**Glycine max LOC100803483, UDP-glucose 4-epimerase**

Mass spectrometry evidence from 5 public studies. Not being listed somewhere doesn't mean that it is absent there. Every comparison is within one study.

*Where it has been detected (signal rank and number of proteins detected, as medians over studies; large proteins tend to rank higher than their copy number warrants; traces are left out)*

seed  #270 of 3500 (1 study)
miso (microbial community with Glycine max)  #180 of 1200 (1 study)
alternative protein food  #380 of 4300 (1 study)
tofu  #380 of 1300 (1 study)
radicle  #1200 of 3100 (1 study)
leaf  #4600 of 7200 (1 study)